PTPN9 Uncharacterized protein, Gallus gallus [F1NV57]

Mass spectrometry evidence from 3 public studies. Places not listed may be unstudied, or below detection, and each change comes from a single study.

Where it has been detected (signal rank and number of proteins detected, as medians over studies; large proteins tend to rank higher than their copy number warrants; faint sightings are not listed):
brain: #2700 of 6300 (1 study)
chondrogenic micromass culture: #2800 of 5900 (1 study)
midbrain: #3100 of 5800 (1 study)